Canis lupus HSPD1 60 kDa heat shock protein, mitochondrial

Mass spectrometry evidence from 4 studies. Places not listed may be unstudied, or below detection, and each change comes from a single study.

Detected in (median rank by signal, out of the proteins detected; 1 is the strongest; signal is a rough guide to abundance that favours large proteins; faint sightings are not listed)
* SI-6 cells (Canis lupus familiaris with Influenza A virus): #15 of 1300 (1 study)
* MDCK cells (Canis lupus familiaris with Influenza A virus): #19 of 1300 (1 study)
* endothelial colony-forming cells: #250 of 7200 (1 study)
* mammary tumor: #320 of 2000 (1 study)

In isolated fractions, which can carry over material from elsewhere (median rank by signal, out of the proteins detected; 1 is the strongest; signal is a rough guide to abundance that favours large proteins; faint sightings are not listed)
* jejunum, mucus: #110 of 3500 (1 study)
* distal colon, mucus: #130 of 3600 (1 study)
* ileum, mucus: #160 of 3100 (1 study)
* duodenum, mucus: #170 of 3300 (1 study)
* proximal colon, mucus: #170 of 3200 (1 study)
* cecum, mucus: #240 of 2700 (1 study)